# Tudor domain-containing protein 6 (Tdrd6) in Rattus norvegicus

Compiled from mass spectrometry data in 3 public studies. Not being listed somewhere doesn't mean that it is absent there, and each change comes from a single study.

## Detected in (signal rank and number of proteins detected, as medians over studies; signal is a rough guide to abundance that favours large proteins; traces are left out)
spermatocytes | #260 of 4300 (1 study)
spermatids | #430 of 4200 (1 study)
testis | #810 of 4400 (2 studies, 530 to 1100)
lung | #1200 of 5100 (1 study)
Sertoli cells | #2400 of 4400 (1 study)

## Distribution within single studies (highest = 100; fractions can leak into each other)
testis 100, lung 71

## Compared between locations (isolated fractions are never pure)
testis vs kidney — Rattus norvegicus — quantified only in testis (n=4)